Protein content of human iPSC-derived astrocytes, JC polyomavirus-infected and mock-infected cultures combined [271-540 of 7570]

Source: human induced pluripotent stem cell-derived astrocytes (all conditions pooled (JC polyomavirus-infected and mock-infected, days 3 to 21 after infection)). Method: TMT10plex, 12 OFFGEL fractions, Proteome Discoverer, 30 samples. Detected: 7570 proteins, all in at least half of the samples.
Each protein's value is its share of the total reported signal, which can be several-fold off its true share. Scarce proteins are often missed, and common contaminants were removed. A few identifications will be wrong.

| symbol | description | matched species | share (%) |
| --- | --- | --- | --- |
| FABP7 | Fatty acid-binding protein, brain | Homo sapiens | 0.071 |
| ILF2 | Interleukin enhancer-binding factor 2 | Homo sapiens | 0.071 |
| SERBP1 | SERPINE1 mRNA-binding protein 1 | Homo sapiens | 0.071 |
| TLN2 | Talin-2 | Homo sapiens | 0.071 |
| SEC31A | Protein transport protein Sec31A | Homo sapiens | 0.07 |
| PRDX6 | Peroxiredoxin-6 | Homo sapiens | 0.07 |
| GLO1 | Lactoylglutathione lyase | Homo sapiens | 0.069 |
| PSMA3 | Proteasome subunit alpha type-3 | Homo sapiens | 0.069 |
| PDCD6IP | Programmed cell death 6-interacting protein | Homo sapiens | 0.069 |
| RUVBL1 | RuvB-like 1 | Homo sapiens | 0.069 |
| FERMT2 | Fermitin family homolog 2 | Homo sapiens | 0.069 |
| KPNB1 | Importin subunit beta-1 | Homo sapiens | 0.069 |
| RPS16 | Small ribosomal subunit protein uS9 | Homo sapiens | 0.069 |
| ADH5 | Alcohol dehydrogenase class-3 | Homo sapiens | 0.069 |
| CAST | Calpastatin | Homo sapiens | 0.069 |
| MARCKS | Myristoylated alanine-rich C-kinase substrate | Homo sapiens | 0.069 |
| RPS19 | Small ribosomal subunit protein eS19 | Homo sapiens | 0.069 |
| CALU | Calumenin | Homo sapiens | 0.068 |
| PCNA | Proliferating cell nuclear antigen | Homo sapiens | 0.068 |
| DPYSL5 | Dihydropyrimidinase-related protein 5 | Homo sapiens | 0.068 |
| UCHL1 | Ubiquitin carboxyl-terminal hydrolase isozyme L1 | Homo sapiens | 0.068 |
| YWHAQ | 14-3-3 protein theta | Homo sapiens | 0.068 |
| RHOA | Transforming protein RhoA | Homo sapiens | 0.068 |
| CNN2 | Calponin | Homo sapiens | 0.067 |
| RANBP2 | E3 SUMO-protein ligase RanBP2 | Homo sapiens | 0.067 |
| IGF2R | Cation-independent mannose-6-phosphate receptor | Homo sapiens | 0.067 |
| SLC25A3 | Solute carrier family 25 member 3 | Homo sapiens | 0.067 |
| ITGB1 | Integrin beta-1 | Homo sapiens | 0.066 |
| PTK7 | Inactive tyrosine-protein kinase 7 | Homo sapiens | 0.066 |
| PSMD11 | 26S proteasome non-ATPase regulatory subunit 11 | Homo sapiens | 0.066 |
| GAP43 | Neuromodulin | Homo sapiens | 0.066 |
| CRIP2 | Cysteine-rich protein 2 | Homo sapiens | 0.066 |
| RPL10A | Large ribosomal subunit protein uL1 | Homo sapiens | 0.066 |
| ACO2 | Aconitate hydratase, mitochondrial | Homo sapiens | 0.066 |
| DDX5 | DEAD box protein 5 | Homo sapiens | 0.065 |
| ATP2A2 | Sarcoplasmic/endoplasmic reticulum calcium ATPase 2 | Homo sapiens | 0.065 |
| AP2M1 | AP-2 complex subunit mu | Homo sapiens | 0.064 |
| MVP | Major vault protein | Homo sapiens | 0.064 |
| CAMK2D | Calcium/calmodulin-dependent protein kinase type II subunit delta | Homo sapiens | 0.063 |
| RTCB | RNA-splicing ligase RtcB homolog | Homo sapiens | 0.062 |
| HNRNPL | Heterogeneous nuclear ribonucleoprotein L | Homo sapiens | 0.062 |
| ARPC1A | Actin-related protein 2/3 complex subunit 1A | Homo sapiens | 0.062 |
| HNRNPUL2 | Heterogeneous nuclear ribonucleoprotein U-like protein 2 | Homo sapiens | 0.061 |
| ST13 | Hsc70-interacting protein | Homo sapiens | 0.061 |
| S100A6 | Protein S100-A6 | Homo sapiens | 0.061 |
| SLC3A2 | 4F2 cell-surface antigen heavy chain | Homo sapiens | 0.061 |
| UBE2L3 | Ubiquitin-conjugating enzyme E2 L3 | Homo sapiens | 0.061 |
| ITGAV | Integrin alpha-V | Homo sapiens | 0.061 |
| RPSA | Small ribosomal subunit protein uS2 | Homo sapiens | 0.061 |
| EIF4A3 | Eukaryotic initiation factor 4A-III | Homo sapiens | 0.06 |
| TAGLN2 | Transgelin-2 | Homo sapiens | 0.06 |
| GNAI2 | Guanine nucleotide-binding protein G(i) subunit alpha-2 | Homo sapiens | 0.06 |
| IDH2 | Isocitrate dehydrogenase [NADP], mitochondrial | Homo sapiens | 0.06 |
| CAP2 | Adenylyl cyclase-associated protein 2 | Homo sapiens | 0.06 |
| PFKL | ATP-dependent 6-phosphofructokinase, liver type | Homo sapiens | 0.06 |
| CSRP1 | Cysteine and glycine-rich protein 1 | Homo sapiens | 0.059 |
| SCRN1 | Secernin-1 | Homo sapiens | 0.059 |
| ANP32A | Acidic leucine-rich nuclear phosphoprotein 32 family member A | Homo sapiens | 0.059 |
| CTNNB1 | Catenin beta-1 | Homo sapiens | 0.059 |
| DCTN1 | Dynactin subunit 1 | Homo sapiens | 0.059 |
| AGRN | Agrin | Homo sapiens | 0.059 |
| CLIC4 | Chloride intracellular channel protein 4 | Homo sapiens | 0.059 |
| SACS | Sacsin | Homo sapiens | 0.059 |
| RPL24 | Large ribosomal subunit protein eL24 | Homo sapiens | 0.058 |
| RPS10 | Small ribosomal subunit protein eS10 | Homo sapiens | 0.058 |
| RPL14 | Large ribosomal subunit protein eL14 | Homo sapiens | 0.058 |
| FN1 | Fibronectin | Homo sapiens | 0.057 |
| PSMA4 | Proteasome subunit alpha type-4 | Homo sapiens | 0.057 |
| RPL31 | 60S ribosomal protein L31 | Homo sapiens | 0.057 |
| ENAH | Protein enabled homolog | Homo sapiens | 0.057 |
| TARS1 | Threonine--tRNA ligase 1, cytoplasmic | Homo sapiens | 0.057 |
| HDGF | Hepatoma-derived growth factor | Homo sapiens | 0.057 |
| HLA-DRA | HLA class II histocompatibility antigen, DR alpha chain | Homo sapiens | 0.057 |
| RUVBL2 | RuvB-like 2 | Homo sapiens | 0.056 |
| PHB2 | Prohibitin-2 | Homo sapiens | 0.056 |
| FKBP9 | Peptidyl-prolyl cis-trans isomerase FKBP9 | Homo sapiens | 0.056 |
| NT5E | 5'-nucleotidase | Homo sapiens | 0.056 |
| ACTR2 | Actin-related protein 2 | Homo sapiens | 0.055 |
| MYL6B | Myosin light chain 6B | Homo sapiens | 0.055 |
| USP9X | Ubiquitin carboxyl-terminal hydrolase 9X | Homo sapiens | 0.055 |
| XPO1 | Exportin-1 | Homo sapiens | 0.055 |
| NASP | Nuclear autoantigenic sperm protein | Homo sapiens | 0.054 |
| PFKP | ATP-dependent 6-phosphofructokinase, platelet type | Homo sapiens | 0.054 |
| FUBP1 | Far upstream element-binding protein 1 | Homo sapiens | 0.054 |
| SEPTIN9 | Septin-9 | Homo sapiens | 0.054 |
| PEDS1-UBE2V1 | HCG2044781 | Homo sapiens | 0.054 |
| RALY | RNA-binding protein Raly | Homo sapiens | 0.054 |
| HMGCS1 | Hydroxymethylglutaryl-CoA synthase, cytoplasmic | Homo sapiens | 0.054 |
| PSMC1 | 26S proteasome regulatory subunit 4 | Homo sapiens | 0.054 |
| PAICS | Bifunctional phosphoribosylaminoimidazole carboxylase/phosphoribosylaminoimidazole succinocarboxamide synthetase | Homo sapiens | 0.054 |
| HSPG2 | Basement membrane-specific heparan sulfate proteoglycan core protein | Homo sapiens | 0.053 |
| FHL1 | Four and a half LIM domains protein 1 | Homo sapiens | 0.053 |
| RPL18A | Large ribosomal subunit protein eL20 | Homo sapiens | 0.053 |
| PA2G4 | Proliferation-associated protein 2G4 | Homo sapiens | 0.053 |
| KLC1 | Kinesin light chain | Homo sapiens | 0.053 |
| DSP | Desmoplakin | Homo sapiens | 0.053 |
| SF3B1 | Splicing factor 3B subunit 1 | Homo sapiens | 0.053 |
| RO60 | RNA-binding protein RO60 | Homo sapiens | 0.053 |
| RARS1 | Arginine--tRNA ligase, cytoplasmic | Homo sapiens | 0.053 |
| XPNPEP1 | Xaa-Pro aminopeptidase 1 | Homo sapiens | 0.053 |
| SORT1 | Sortilin | Homo sapiens | 0.053 |
| GNB1 | Guanine nucleotide-binding protein G(I)/G(S)/G(T) subunit beta-1 | Homo sapiens | 0.053 |
| TXN | Thioredoxin | Homo sapiens | 0.053 |
| CSDE1 | Cold shock domain-containing protein E1 | Homo sapiens | 0.053 |
| GFAP | Glial fibrillary acidic protein | Homo sapiens | 0.053 |
| EEF1A2 | Elongation factor 1-alpha 2 | Homo sapiens | 0.053 |
| RPL35A | Large ribosomal subunit protein eL33 | Homo sapiens | 0.052 |
| PSMD3 | 26S proteasome non-ATPase regulatory subunit 3 | Homo sapiens | 0.052 |
| MACROH2A1 | Core histone macro-H2A.1 | Homo sapiens | 0.052 |
| PDLIM1 | PDZ and LIM domain protein 1 | Homo sapiens | 0.052 |
| HINT1 | Adenosine 5'-monophosphoramidase HINT1 | Homo sapiens | 0.052 |
| PSME1 | Proteasome activator complex subunit 1 | Homo sapiens | 0.052 |
| HP1BP3 | Heterochromatin protein 1-binding protein 3 | Homo sapiens | 0.052 |
| CSE1L | Exportin-2 | Homo sapiens | 0.052 |
| GOT2 | Aspartate aminotransferase, mitochondrial | Homo sapiens | 0.052 |
| TOP2B | DNA topoisomerase 2-beta | Homo sapiens | 0.052 |
| PSMA6 | Proteasome subunit alpha type-6 | Homo sapiens | 0.052 |
| RPS8 | Small ribosomal subunit protein eS8 | Homo sapiens | 0.051 |
| PRKCSH | Glucosidase 2 subunit beta | Homo sapiens | 0.051 |
| RAB11B | Ras-related protein Rab-11B | Homo sapiens | 0.051 |
| ITSN1 | Intersectin-1 | Homo sapiens | 0.051 |
| OLA1 | Obg-like ATPase 1 | Homo sapiens | 0.051 |
| ADAR | Double-stranded RNA-specific adenosine deaminase | Homo sapiens | 0.051 |
| CAVIN1 | Caveolae-associated protein 1 | Homo sapiens | 0.051 |
| BASP1 | Brain acid soluble protein 1 | Homo sapiens | 0.051 |
| RPS20 | Small ribosomal subunit protein uS10 | Homo sapiens | 0.05 |
| VPS35 | Vacuolar protein sorting-associated protein 35 | Homo sapiens | 0.05 |
| SSRP1 | FACT complex subunit SSRP1 | Homo sapiens | 0.05 |
| GSTP1 | Glutathione S-transferase P | Homo sapiens | 0.05 |
| EIF3CL | Eukaryotic translation initiation factor 3 subunit C-like protein | Homo sapiens | 0.05 |
| SRSF6 | Serine/arginine-rich splicing factor 6 | Homo sapiens | 0.049 |
| EPHX1 | Epoxide hydrolase 1 | Homo sapiens | 0.049 |
| PTBP1 | Polypyrimidine tract-binding protein 1 | Homo sapiens | 0.049 |
| STRAP | Serine-threonine kinase receptor-associated protein | Homo sapiens | 0.049 |
| HADHB | Trifunctional enzyme subunit beta, mitochondrial | Homo sapiens | 0.049 |
| PGM3 | Phosphoacetylglucosamine mutase | Homo sapiens | 0.049 |
| MYO1B | Unconventional myosin-Ib | Homo sapiens | 0.049 |
| HNRNPA3 | Heterogeneous nuclear ribonucleoprotein A3 | Homo sapiens | 0.049 |
| RPL13A | Large ribosomal subunit protein uL13 | Homo sapiens | 0.049 |
| EEF1D | Elongation factor 1-delta | Homo sapiens | 0.049 |
| HNRNPDL | Heterogeneous nuclear ribonucleoprotein D-like | Homo sapiens | 0.049 |
| NCKAP1 | Nck-associated protein 1 | Homo sapiens | 0.048 |
| ALDH2 | Aldehyde dehydrogenase, mitochondrial | Homo sapiens | 0.048 |
| RPL10 | Large ribosomal subunit protein uL16 | Homo sapiens | 0.048 |
| ACTR3 | Actin-related protein 3 | Homo sapiens | 0.048 |
| IMPDH2 | Inosine-5'-monophosphate dehydrogenase 2 | Homo sapiens | 0.048 |
| DDX3X | ATP-dependent RNA helicase DDX3X | Homo sapiens | 0.048 |
| TOP1 | DNA topoisomerase 1 | Homo sapiens | 0.048 |
| Jvgp4 | Major capsid protein VP1 | JC polyomavirus | 0.048 |
| RCN1 | Reticulocalbin-1 | Homo sapiens | 0.048 |
| DDB1 | DNA damage-binding protein 1 | Homo sapiens | 0.047 |
| SNRNP70 | U1 small nuclear ribonucleoprotein 70 kDa | Homo sapiens | 0.047 |
| MYL9 | Myosin regulatory light polypeptide 9 | Homo sapiens | 0.047 |
| WLS | Protein wntless homolog | Homo sapiens | 0.047 |
| HARS1 | Histidine--tRNA ligase, cytoplasmic | Homo sapiens | 0.047 |
| SORBS2 | Sorbin and SH3 domain-containing protein 2 | Homo sapiens | 0.047 |
| RPL27 | 60S ribosomal protein L27 | Homo sapiens | 0.047 |
| EPB41L2 | Band 4.1-like protein 2 | Homo sapiens | 0.047 |
| COPG1 | Coatomer subunit gamma-1 | Homo sapiens | 0.047 |
| ESD | S-formylglutathione hydrolase | Homo sapiens | 0.047 |
| MRC2 | C-type mannose receptor 2 | Homo sapiens | 0.047 |
| KARS1 | Lysine--tRNA ligase | Homo sapiens | 0.047 |
| DLD | Dihydrolipoyl dehydrogenase, mitochondrial | Homo sapiens | 0.046 |
| UGGT1 | UDP-glucose:glycoprotein glucosyltransferase 1 | Homo sapiens | 0.046 |
| CRMP1 | Dihydropyrimidinase-related protein 1 | Homo sapiens | 0.046 |
| HUWE1 | E3 ubiquitin-protein ligase HUWE1 | Homo sapiens | 0.046 |
| PON2 | Paraoxonase 2, isoform CRA_a | Homo sapiens | 0.046 |
| TUBB | Tubulin beta chain | Homo sapiens | 0.046 |
| FKBP4 | Peptidyl-prolyl cis-trans isomerase FKBP4 | Homo sapiens | 0.046 |
| PSMD2 | 26S proteasome non-ATPase regulatory subunit 2 | Homo sapiens | 0.046 |
| CHMP4B | Charged multivesicular body protein 4b | Homo sapiens | 0.046 |
| DCTN2 | Dynactin subunit 2 | Homo sapiens | 0.046 |
| SCARB2 | Lysosome membrane protein 2 | Homo sapiens | 0.046 |
| PSMC3 | 26S proteasome regulatory subunit 6A | Homo sapiens | 0.045 |
| SCP2 | Sterol carrier protein 2 | Homo sapiens | 0.045 |
| APEX1 | DNA repair nuclease/redox regulator APEX1 | Homo sapiens | 0.045 |
| RPS25 | Small ribosomal subunit protein eS25 | Homo sapiens | 0.045 |
| SNRPA | U1 small nuclear ribonucleoprotein A | Homo sapiens | 0.045 |
| RPL36A | 60S ribosomal protein L36a | Homo sapiens | 0.045 |
| FH | Fumarate hydratase, mitochondrial | Homo sapiens | 0.045 |
| SRSF2 | Serine/arginine-rich splicing factor 2 | Homo sapiens | 0.045 |
| SYNCRIP | Heterogeneous nuclear ribonucleoprotein Q | Homo sapiens | 0.045 |
| PSMC4 | 26S proteasome regulatory subunit 6B | Homo sapiens | 0.045 |
| PHB1 | Prohibitin 1 | Homo sapiens | 0.045 |
| RPL26 | Large ribosomal subunit protein uL24 | Homo sapiens | 0.045 |
| PSMC5 | 26S proteasome regulatory subunit 8 | Homo sapiens | 0.045 |
| GPC4 | Glypican-4 | Homo sapiens | 0.045 |
| RPL18 | 60S ribosomal protein L18 | Homo sapiens | 0.045 |
| SMARCC2 | SWI/SNF complex subunit SMARCC2 | Homo sapiens | 0.044 |
| RTN4 | Reticulon-4 | Homo sapiens | 0.044 |
| DHX15 | ATP-dependent RNA helicase DHX15 | Homo sapiens | 0.044 |
| GDI1 | Rab GDP dissociation inhibitor alpha | Homo sapiens | 0.044 |
| ERP29 | Endoplasmic reticulum resident protein 29 | Homo sapiens | 0.044 |
| P4HA1 | Prolyl 4-hydroxylase subunit alpha-1 | Homo sapiens | 0.044 |
| RPS12 | Small ribosomal subunit protein eS12 | Homo sapiens | 0.044 |
| NNT | NAD(P) transhydrogenase, mitochondrial | Homo sapiens | 0.044 |
| EFTUD2 | 116 kDa U5 small nuclear ribonucleoprotein component | Homo sapiens | 0.044 |
| SHMT2 | Serine hydroxymethyltransferase, mitochondrial | Homo sapiens | 0.044 |
| LTA4H | Leukotriene A-4 hydrolase | Homo sapiens | 0.044 |
| AK1 | Adenylate kinase isoenzyme 1 | Homo sapiens | 0.044 |
| H3-2 | Histone HIST2H3PS2 | Homo sapiens | 0.044 |
| APMAP | Adipocyte plasma membrane-associated protein | Homo sapiens | 0.044 |
| FARSB | Phenylalanine--tRNA ligase beta subunit | Homo sapiens | 0.044 |
| FLOT2 | Flotillin-2 | Homo sapiens | 0.044 |
| CTNND1 | Catenin delta-1 | Homo sapiens | 0.043 |
| HLA-DQA1 | HLA class II histocompatibility antigen, DQ alpha 1 chain | Homo sapiens | 0.043 |
| FKBP3 | Peptidyl-prolyl cis-trans isomerase FKBP3 | Homo sapiens | 0.043 |
| ARCN1 | Coatomer subunit delta | Homo sapiens | 0.043 |
| SH3PXD2B | SH3 and PX domain-containing protein 2B | Homo sapiens | 0.043 |
| DNM2 | Dynamin-2 | Homo sapiens | 0.043 |
| EIF5B | Eukaryotic translation initiation factor 5B | Homo sapiens | 0.043 |
| PFKM | ATP-dependent 6-phosphofructokinase, muscle type | Homo sapiens | 0.043 |
| CSRP2 | Cysteine and glycine-rich protein 2 | Homo sapiens | 0.043 |
| HNRNPH2 | Heterogeneous nuclear ribonucleoprotein H2 | Homo sapiens | 0.043 |
| S100A11 | Protein S100-A11 | Homo sapiens | 0.043 |
| TUBA4A | Tubulin alpha-4A chain | Homo sapiens | 0.043 |
| EIF3G | Eukaryotic translation initiation factor 3 subunit G | Homo sapiens | 0.043 |
| ISYNA1 | Inositol-3-phosphate synthase 1 | Homo sapiens | 0.042 |
| PLD3 | 5'-3' exonuclease PLD3 | Homo sapiens | 0.042 |
| PUF60 | 60 kDa poly(U)-binding-splicing factor | Homo sapiens | 0.042 |
| PSMD6 | 26S proteasome non-ATPase regulatory subunit 6 | Homo sapiens | 0.042 |
| EIF4G1 | Eukaryotic translation initiation factor 4 gamma 1 | Homo sapiens | 0.042 |
| SBDS | Ribosome maturation protein SBDS | Homo sapiens | 0.042 |
| CS | Citrate synthase, mitochondrial | Homo sapiens | 0.042 |
| PSMA1 | Proteasome subunit alpha type-1 | Homo sapiens | 0.042 |
| RPL23 | Large ribosomal subunit protein uL14 | Homo sapiens | 0.042 |
| NUDC | Nuclear migration protein nudC | Homo sapiens | 0.042 |
| SF3B2 | Splicing factor 3B subunit 2 | Homo sapiens | 0.042 |
| DYNC1I2 | Cytoplasmic dynein 1 intermediate chain 2 | Homo sapiens | 0.042 |
| ANK2 | Ankyrin-2 | Homo sapiens | 0.042 |
| TMED10 | Transmembrane emp24 domain-containing protein 10 | Homo sapiens | 0.042 |
| SUPT16H | FACT complex subunit SPT16 | Homo sapiens | 0.042 |
| ZYX | Zyxin | Homo sapiens | 0.042 |
| ALDH18A1 | Delta-1-pyrroline-5-carboxylate synthase | Homo sapiens | 0.041 |
| RIC8A | Chaperone Ric-8A | Homo sapiens | 0.041 |
| ECHS1 | Enoyl-CoA hydratase, mitochondrial | Homo sapiens | 0.041 |
| STAT3 | Signal transducer and activator of transcription 3 | Homo sapiens | 0.041 |
| CAV1 | Caveolin-1 | Homo sapiens | 0.041 |
| PPP1R12A | Protein phosphatase 1 regulatory subunit 12A | Homo sapiens | 0.041 |
| CAPN1 | Calpain-1 catalytic subunit | Homo sapiens | 0.041 |
| PSMA7 | Proteasome subunit alpha type-7 | Homo sapiens | 0.041 |
| STT3A | Dolichyl-diphosphooligosaccharide--protein glycosyltransferase subunit STT3A | Homo sapiens | 0.041 |
| THRAP3 | Thyroid hormone receptor-associated protein 3 | Homo sapiens | 0.041 |
| NSF | Vesicle-fusing ATPase | Homo sapiens | 0.041 |
| GART | Trifunctional purine biosynthetic protein adenosine-3 | Homo sapiens | 0.041 |
| MCM6 | DNA replication licensing factor MCM6 | Homo sapiens | 0.041 |
| FTH1 | Ferritin heavy chain | Homo sapiens | 0.041 |
| EHD1 | EH domain-containing protein 1 | Homo sapiens | 0.041 |
| CIRBP | Cold-inducible RNA-binding protein | Homo sapiens | 0.041 |
| RAN | GTP-binding nuclear protein Ran | Homo sapiens | 0.041 |
| CALB2 | Calretinin | Homo sapiens | 0.04 |
| RPL13 | Large ribosomal subunit protein eL13 | Homo sapiens | 0.04 |
| IPO9 | Importin-9 | Homo sapiens | 0.04 |
| UBR4 | E3 ubiquitin-protein ligase UBR4 | Homo sapiens | 0.04 |
| NEFL | Neurofilament light polypeptide | Homo sapiens | 0.04 |
| IGF2BP3 | Insulin-like growth factor 2 mRNA-binding protein 3 | Homo sapiens | 0.04 |
| TMSB4X | Thymosin beta-4 | Homo sapiens | 0.04 |
| RPS15A | Small ribosomal subunit protein uS8 | Homo sapiens | 0.04 |
| ATP6V1A | V-type proton ATPase catalytic subunit A | Homo sapiens | 0.04 |
| SARS | Seryl-tRNA synthetase | Homo sapiens | 0.04 |
| CMBL | Carboxymethylenebutenolidase homolog | Homo sapiens | 0.039 |
| RPL15 | Ribosomal protein L15 | Homo sapiens | 0.039 |
| ATP5PD | ATP synthase peripheral stalk subunit d, mitochondrial | Homo sapiens | 0.039 |
| EPB41L3 | Band 4.1-like protein 3 | Homo sapiens | 0.039 |
| UBA6 | Ubiquitin-like modifier-activating enzyme 6 | Homo sapiens | 0.039 |
| GSTO1 | Glutathione S-transferase omega-1 | Homo sapiens | 0.039 |
| COL11A1 | Collagen alpha-1(XI) chain | Homo sapiens | 0.039 |
| RBBP4 | Histone-binding protein RBBP4 | Homo sapiens | 0.039 |
| LAMP1 | Lysosome-associated membrane glycoprotein 1 | Homo sapiens | 0.039 |
| ACADVL | Very long-chain specific acyl-CoA dehydrogenase, mitochondrial | Homo sapiens | 0.039 |